**PA14_25100 – DUF1653 domain-containing protein, Pseudomonas aeruginosa**

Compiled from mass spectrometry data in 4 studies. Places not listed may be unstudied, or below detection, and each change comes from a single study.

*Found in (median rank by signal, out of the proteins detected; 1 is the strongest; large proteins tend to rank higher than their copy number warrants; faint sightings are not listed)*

- cultured cells  no. 1600 of 3300 (2 studies, 1100 to 2200)

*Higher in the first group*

- 10 µM calprotectin vs untreated — Pseudomonas aeruginosa PA14 cells grown in metal-replete chemically defined medium — 1.7x (n=5)

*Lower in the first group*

- nutrient-replete growth vs 48 h nitrogen starvation — Pseudomonas aeruginosa UCBPP-PA14 cells in MOPS minimal medium — 2.5x (n=4)
- 3 h vs 1 h of growth — Pseudomonas aeruginosa PA14 liquid cultures — 2x (n=4)